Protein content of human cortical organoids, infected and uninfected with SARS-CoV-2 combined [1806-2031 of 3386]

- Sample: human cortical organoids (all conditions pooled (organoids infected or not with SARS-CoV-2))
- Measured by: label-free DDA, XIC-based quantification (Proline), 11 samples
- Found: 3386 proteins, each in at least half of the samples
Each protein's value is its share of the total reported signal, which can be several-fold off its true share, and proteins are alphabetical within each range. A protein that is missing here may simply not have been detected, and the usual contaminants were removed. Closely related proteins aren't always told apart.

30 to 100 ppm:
Aladin (AAAS); Alpha-aminoadipic semialdehyde synthase, mitochondrial (AASS); Iron-sulfur clusters transporter ABCB7, mitochondrial (ABCB7); Acetyl-coenzyme A synthetase, cytoplasmic (ACSS2); Aldo-keto reductase family 1 member C1 (AKR1C1); Aldehyde dehydrogenase 1A1 (ALDH1A1); Alpha-1,2-mannosyltransferase ALG9 (ALG9); Ankyrin repeat and MYND domain-containing protein 2 (ANKMY2); Amyloid-beta precursor protein (APP); AT-rich interactive domain-containing protein 1A (ARID1A); Aspartyl/asparaginyl beta-hydroxylase (ASPH); ATPase family AAA domain-containing protein 3A (ATAD3A); Ubiquitin-like-conjugating enzyme ATG3 (ATG3); Cysteine protease ATG4B (ATG4B); Plasma membrane calcium-transporting ATPase 1 (ATP2B1); 2-oxoisovalerate dehydrogenase subunit alpha, mitochondrial (BCKDHA); Carbonic anhydrase 14 (CA14); Cell adhesion molecule 4 (CADM4); Calbindin (CALB1); Caldesmon (CALD1); Calcium/calmodulin-dependent protein kinase type IV (CAMK4).
Calpain-5 (CAPN5); Coiled-coil domain-containing protein 22 (CCDC22); Coiled-coil domain-containing protein 6 (CCDC6); Serine/threonine-protein kinase MRCK beta (CDC42BPB); Cyclin-dependent kinase 1 (CDK1); CDKN2A-interacting protein (CDKN2AIP); Ceramide synthase 6 (CERS6); Cofilin-2 (CFL2); Calcium homeostasis endoplasmic reticulum protein (CHERP); Charged multivesicular body protein 7 (CHMP7); Chromatin target of PRMT1 protein (CHTOP); Anamorsin (CIAPIN1); Calmegin (CLGN); Clathrin light chain A (CLTA); CCR4-NOT transcription complex subunit 10 (CNOT10); Probable serine carboxypeptidase CPVL (CPVL); Quinone oxidoreductase-like protein 1 (CRYZL1); Dipeptidyl peptidase 1 (CTSC); Cullin-4A (CUL4A); Protein CutA (CUTA); Lariat debranching enzyme (DBR1).
Netrin receptor DCC (DCC); Dynactin subunit 6 (DCTN6); DDRGK domain-containing protein 1 (DDRGK1); ATP-dependent RNA helicase DDX39A (DDX39A); ATP-dependent RNA helicase DDX50 (DDX50); D-glutamate cyclase, mitochondrial (DGLUCY); 7-dehydrocholesterol reductase (DHCR7); Diablo IAP-binding mitochondrial protein (DIABLO); Exosome complex exonuclease RRP44 (DIS3); DnaJ homolog subfamily C member 8 (DNAJC8); Dedicator of cytokinesis protein 7 (DOCK7); Protein DPCD (DPCD); Developmentally-regulated GTP-binding protein 2 (DRG2); Ethylmalonyl-CoA decarboxylase (ECHDC1); Proteasome adapter and scaffold protein ECM29 (ECPAS); Eukaryotic translation initiation factor 1A, Y-chromosomal (EIF1AY); Translation initiation factor eIF2B subunit beta (EIF2B2); Elongin-C (ELOC); Echinoderm microtubule-associated protein-like 2 (EML2); Epsin-1 (EPN1); Epidermal growth factor receptor substrate 15-like 1 (EPS15L1).
Endoplasmic reticulum metallopeptidase 1 (ERMP1); Electron transfer flavoprotein-ubiquinone oxidoreductase, mitochondrial (ETFDH); Exosome complex component RRP45 (EXOSC9); Acidic fibroblast growth factor intracellular-binding protein (FIBP); Mitochondrial fission 1 protein (FIS1); Ferritin light chain (FTL); RNA-binding protein FXR2 (FXR2); Gamma-aminobutyric acid receptor-associated protein-like 2 (GABARAPL2); Galactocerebrosidase (GALC); UDP-glucose 4-epimerase (GALE); Glutaryl-CoA dehydrogenase, mitochondrial (GCDH); Golgi to ER traffic protein 4 homolog (GET4); Guanine nucleotide-binding protein subunit alpha-12 (GNA12); Guanine nucleotide-binding protein G(z) subunit alpha (GNAZ); Guanine nucleotide-binding protein-like 3 (GNL3); Eukaryotic peptide chain release factor GTP-binding subunit ERF3B (GSPT2); Glutathione S-transferase Mu 1 (GSTM1); General transcription factor 3C polypeptide 4 (GTF3C4); Histone acetyltransferase type B catalytic subunit (HAT1); Histone deacetylase 1 (HDAC1); 3-hydroxyisobutyrate dehydrogenase, mitochondrial (HIBADH).
Huntingtin-interacting protein 1 (HIP1); Hsp70-binding protein 1 (HSPBP1); Isoamyl acetate-hydrolyzing esterase 1 homolog (IAH1); Protein Red (IK); Importin-13 (IPO13); Jupiter microtubule associated homolog 1 (JPT1); Junction plakoglobin (JUP); ER lumen protein-retaining receptor 2 (KDELR2); La-related protein 1 (LARP1); Ribosomal biogenesis protein LAS1L (LAS1L); Protein lin-7 homolog C (LIN7C); VIP36-like protein (LMAN2L); Lipase maturation factor 2 (LMF2); Alpha-2-macroglobulin receptor-associated protein (LRPAP1); Putative RNA-binding protein Luc7-like 1 (LUC7L); Mesencephalic astrocyte-derived neurotrophic factor (MANF); Amine oxidase [flavin-containing] B (MAOB); Microtubule-associated protein 1A (MAP1A); Mitogen-activated protein kinase 14 (MAPK14); RNA N(6)-adenosine-methyltransferase METTL16 (METTL16); Mitofusin-2 (MFN2).
MAGUK p55 subfamily member 2 (MPP2); Small ribosomal subunit protein mS27 (MRPS27); ATP synthase F(0) complex subunit a (MT-ATP6); NADH-ubiquinone oxidoreductase chain 4 (MT-ND4); Microtubule cross-linking factor 3 (MTCL3); Myb-binding protein 1A (MYBBP1A); Alpha-N-acetylglucosaminidase (NAGLU); Gamma-soluble NSF attachment protein (NAPG); Protein NDRG2 (NDRG2); NADH dehydrogenase [ubiquinone] 1 alpha subcomplex subunit 6 (NDUFA6); NADH dehydrogenase [ubiquinone] 1 alpha subcomplex subunit 8 (NDUFA8); Serine/threonine-protein kinase Nek9 (NEK9); Na(+)/H(+) exchange regulatory cofactor NHE-RF1 (NHERF1); Nucleolar complex protein 2 homolog (NOC2L); Polynucleotide 5'-hydroxyl-kinase NOL9 (NOL9); RNA-binding protein Nova-1 (NOVA1); Nuclear pore glycoprotein p62 (NUP62); OCIA domain-containing protein 1 (OCIAD1); UDP-N-acetylglucosamine--peptide N-acetylglucosaminyltransferase 110 kDa subunit (OGT); Prolyl 4-hydroxylase subunit alpha-2 (P4HA2); Phosphofurin acidic cluster sorting protein 1 (PACS1).
Protein kinase C and casein kinase substrate in neurons protein 2 (PACSIN2); Paralemmin-1 (PALM); Poly(A) polymerase alpha (PAPOLA); PCI domain-containing protein 2 (PCID2); 28 kDa heat- and acid-stable phosphoprotein (PDAP1); Pyruvate dehydrogenase protein X component, mitochondrial (PDHX); Pescadillo homolog (PES1); Peroxisomal membrane protein 11B (PEX11B); Phosphoglucomutase-like protein 5 (PGM5); GPI-anchor transamidase (PIGK); Pirin (PIR); Phosphatidylinositol transfer protein alpha isoform (PITPNA); Presequence protease, mitochondrial (PITRM1); Pleckstrin homology domain-containing family A member 5 (PLEKHA5); Procollagen-lysine,2-oxoglutarate 5-dioxygenase 2 (PLOD2); GDP-fucose protein O-fucosyltransferase 1 (POFUT1); Protein O-linked-mannose beta-1,4-N-acetylglucosaminyltransferase 2 (POMGNT2); Protein phosphatase 1E (PPM1E); Protein phosphatase 1 regulatory subunit 21 (PPP1R21); Palmitoyl-protein thioesterase 1 (PPT1); 5'-AMP-activated protein kinase catalytic subunit alpha-1 (PRKAA1).
U4/U6 small nuclear ribonucleoprotein Prp3 (PRPF3); Exopolyphosphatase PRUNE1 (PRUNE1); Proteasome inhibitor PI31 subunit (PSMF1); Small ribosomal subunit protein mS39 (PTCD3); Prostaglandin reductase 1 (PTGR1); Pseudouridine-5'-phosphatase (PUDP); Transcriptional activator protein Pur-alpha (PURA); Rab GTPase-activating protein 1 (RABGAP1); Ral GTPase-activating protein subunit beta (RALGAPB); E3 SUMO-protein ligase RanBP2 (RANBP2); Ras-related protein Rap-1b (RAP1B); Receptor expression-enhancing protein 5 (REEP5); Regulator of microtubule dynamics protein 3 (RMDN3); Small ribosomal subunit protein uS19 (RPS15); RUS family member 1 (RUSF1); Scaffold attachment factor B1 (SAFB); Histone deacetylase complex subunit SAP18 (SAP18); SR-related and CTD-associated factor 4 (SCAF4); Secretory carrier-associated membrane protein 3 (SCAMP3); SCY1-like protein 2 (SCYL2); Protein transport protein Sec24A (SEC24A).
Protein transport protein Sec61 subunit alpha isoform 2 (SEC61A2); Methanethiol oxidase (SELENBP1); Sentrin-specific protease 3 (SENP3); Septin-10 (SEPTIN10); SEC14 domain and spectrin repeat-containing protein 1 (SESTD1); Secreted frizzled-related protein 1 (SFRP1); Adapter SH3BGRL (SH3BGRL); Sedoheptulokinase (SHPK); Sialate O-acetylesterase (SIAE); Superkiller complex protein 3 (SKIC3); Neutral amino acid transporter A (SLC1A4); SWI/SNF-related matrix-associated actin-dependent regulator of chromatin subfamily D member 3 (SMARCD3); Structural maintenance of chromosomes flexible hinge domain-containing protein 1 (SMCHD1); U2 small nuclear ribonucleoprotein B'' (SNRPB2); U1 small nuclear ribonucleoprotein C (SNRPC); Putative small nuclear ribonucleoprotein G-like protein 15 (SNRPGP15); Sorting nexin-4 (SNX4); Spartin (SPART); SPATS2-like protein (SPATS2L); Spindlin-1 (SPIN1); SLIT-ROBO Rho GTPase-activating protein 3 (SRGAP3).
Serine/arginine-rich splicing factor 5 (SRSF5); Double-stranded RNA-binding protein Staufen homolog 1 (STAU1); Extracellular sulfatase Sulf-1 (SULF1); E3 ubiquitin-protein ligase synoviolin (SYVN1); TBC1 domain family member 13 (TBC1D13); Mitochondrial import inner membrane translocase subunit TIM50 (TIMM50); Transmembrane protein 14C (TMEM14C); Transmembrane protein 231 (TMEM231); Protein disulfide-isomerase TMX3 (TMX3); Toll-interacting protein (TOLLIP); Mitochondrial import receptor subunit TOM22 homolog (TOMM22); DNA topoisomerase 2-alpha (TOP2A); Torsin-1A-interacting protein 1 (TOR1AIP1); E3 ubiquitin-protein ligase TRIM36 (TRIM36); Pachytene checkpoint protein 2 homolog (TRIP13); Tetratricopeptide repeat protein 38 (TTC38); Tetratricopeptide repeat protein 5 (TTC5); Gamma-tubulin complex component 3 (TUBGCP3); (E3-independent) E2 ubiquitin-conjugating enzyme (UBE2O); Ubiquitin-conjugating enzyme E2 variant 1 (UBE2V1); Ubiquitin-conjugating enzyme E2 variant 2 (UBE2V2).
Ubiquilin-4 (UBQLN4); Ubiquitin recognition factor in ER-associated degradation protein 1 (UFD1); Protein unc-45 homolog A (UNC45A); Vacuolar protein sorting-associated protein 16 homolog (VPS16); Vacuolar protein sorting-associated protein 18 homolog (VPS18); Vacuolar protein sorting-associated protein 33B (VPS33B); VPS35 endosomal protein-sorting factor-like (VPS35L); Vacuolar protein sorting-associated protein 52 homolog (VPS52); Vacuolar protein sorting-associated protein 53 homolog (VPS53); Serine/threonine-protein kinase VRK1 (VRK1); WD repeat-containing protein 26 (WDR26); YLP motif-containing protein 1 (YLPM1); Zinc finger C2HC domain-containing protein 1A (ZC2HC1A); Zinc finger CCCH domain-containing protein 14 (ZC3H14); CAAX prenyl protease 1 homolog (ZMPSTE24); Zinc finger Ran-binding domain-containing protein 2 (ZRANB2).